## Caenorhabditis elegans 5-cytosine rRNA methyltransferase nsun-4 (nsun-4) [Q95XR2]

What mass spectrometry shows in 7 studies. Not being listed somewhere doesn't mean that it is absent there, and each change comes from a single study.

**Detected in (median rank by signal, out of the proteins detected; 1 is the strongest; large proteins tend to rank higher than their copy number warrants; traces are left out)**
• young adult; rank 2700 of 5400 (1 study)
• L4 larva; rank 3100 of 6000 (1 study)
• whole animal; rank 3000 of 5000 (3 studies, 2900 to 4200)
• whole body; rank 3600 of 5800 (2 studies, 3100 to 4200)

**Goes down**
• day 6 vs day 0, wild type — insoluble protein aggregates from Caenorhabditis elegans — 1.7x (n=3)